## PF3D7_1110500 (Vacuolar protein sorting-associated protein 35) in Plasmodium falciparum [Q8IIQ6]

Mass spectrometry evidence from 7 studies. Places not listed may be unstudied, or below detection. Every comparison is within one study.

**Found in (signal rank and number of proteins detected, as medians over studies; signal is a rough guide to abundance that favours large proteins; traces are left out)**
  stage V gametocytes | no. 740 of 2300 (1 study)
  asexual blood stage (Plasmodium falciparum with Homo sapiens) | no. 1400 of 5900 (1 study)
  cultured cells | no. 1200 of 3800 (2 studies, 920 to 1500)
  gametocytes | no. 1600 of 4300 (1 study)
  cultured cells (Plasmodium falciparum with Homo sapiens) | no. 1400 of 2600 (1 study)

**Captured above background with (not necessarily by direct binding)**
  PhIL1-BirA-GFP with biotin vs wild-type 3D7 with biotin, in streptavidin pull-downs from Plasmodium falciparum PfPhIL1-BirA-GFP blood-stage parasites vs streptavidin pull-downs from Plasmodium falciparum 3D7 blood-stage parasites: 2.3-fold (n=2)
  SPM3-BirA*-GFP pull-down vs parental control pull-down, in streptavidin pull-downs from Plasmodium falciparum 3D7-iGP stage III gametocytes grown in human erythrocytes: 3.3-fold (n=3)